**Staphylococcus aureus SAUSA300_1606 (DUF4930 family protein) [A0A0H2XGA4]**

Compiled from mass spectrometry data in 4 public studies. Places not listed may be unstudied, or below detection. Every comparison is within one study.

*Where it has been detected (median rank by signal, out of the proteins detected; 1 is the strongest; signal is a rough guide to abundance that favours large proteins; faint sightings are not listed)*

cultured cells [#860 of 1300 (1 study)]

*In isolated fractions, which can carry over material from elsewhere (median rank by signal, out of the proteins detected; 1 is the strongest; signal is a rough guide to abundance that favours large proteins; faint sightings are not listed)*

cultured cells, culture medium [#340 of 1400 (1 study)]

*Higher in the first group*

Staphylococcus aureus USA300 Lac (JE2) cells | 6 µM L15 (5 h) vs DMSO | 10× (n=4)
Staphylococcus aureus USA300 JE2 cultures in BHI broth | cefazolin (16 µg/mL) vs untreated | 28× (n=3)

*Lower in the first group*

Staphylococcus aureus JE2 (MRSA) cultures grown on agar | growth on bovine serum vs growth on BHI | 2.3× (n=5)